Title: Rattus norvegicus H1.3 linker histone, cluster member (H4f3)

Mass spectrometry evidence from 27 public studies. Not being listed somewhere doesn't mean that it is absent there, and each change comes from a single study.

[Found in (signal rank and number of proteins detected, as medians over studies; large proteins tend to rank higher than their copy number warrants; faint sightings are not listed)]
  glomerulus: #4 of 6200 (1 study)
  kidney tubules: #22 of 5900 (1 study)
  bone marrow mesenchymal stromal cells: #25 of 7300 (1 study)
  cultured neuronal cells: #90 of 6300 (1 study)
  atrial cardiomyocytes: #120 of 4400 (1 study)
  ovary: #110 of 2300 (1 study)
  blood: #87 of 1400 (1 study)
  lung: #350 of 7600 (2 studies, 37 to 660)
  submandibular gland: #420 of 4700 (1 study)
  nucleus accumbens: #650 of 5900 (2 studies, 190 to 1100)
  cerebral cortex: #580 of 3900 (1 study)
  kidney: #1200 of 6200 (4 studies, 8 to 1400)
  Sertoli cells: #1000 of 4400 (1 study)
  bronchoalveolar lavage fluid: #550 of 1100 (1 study)
  skeletal muscle: #1100 of 3400 (1 study)
  cortical neurons: #2500 of 4700 (1 study)
  testis: #2400 of 4400 (2 studies, 1900 to 2900)
  hippocampus: #3000 of 6800 (4 studies, 2000 to 5400)
  spermatids: #2900 of 4200 (1 study)
  frontal cortex: #4300 of 6700 (1 study)

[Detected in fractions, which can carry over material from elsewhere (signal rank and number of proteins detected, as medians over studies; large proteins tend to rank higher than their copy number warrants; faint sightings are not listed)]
  forebrain, nucleus: #6 of 850 (1 study)

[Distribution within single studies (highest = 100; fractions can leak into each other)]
  lung 100, skeletal muscle 53, kidney 52, testis 14

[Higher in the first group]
  MCAO with 7 days reperfusion vs sham, in right cerebral cortex of adult rats: 2.2× (n=4)
  MCAO with 14 days reperfusion vs sham, in right cerebral cortex of adult rats: 1.9× (n=4)

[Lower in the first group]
  angiotumoroid (tumor cells plus microvascular fragments) vs microvascular fragment spheroid, in angiotumoroids of primary rat breast tumor cells co-cultured with adipose-derived microvascular fragments in low-attachment culture vs spheroids of rat adipose-derived microvascular fragments grown in low-attachment culture: 1.6× (n=4)
  24 h after oleic acid vs before treatment, in lung tissue of rats: 2× (n=3)

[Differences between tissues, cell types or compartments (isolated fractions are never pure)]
  defect callus with scaffold vs contralateral bone, diabetic rats, 21 days, in femoral bone tissue of rats: 1.4× higher (n=4)
  tubules vs glomeruli, after ex vivo perifusion, in Rattus norvegicus: 2× lower (n=3)
  lung vs kidney, in Rattus norvegicus: 1.8× higher (n=4)
  testis vs kidney, in Rattus norvegicus: 3.6× lower (n=4)

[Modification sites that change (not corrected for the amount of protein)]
  T18 phosphorylation (M0R7B4): hyperosmotic stress vs untreated, in differentiated rat L6 myotubes: 2.9× lower (n=3)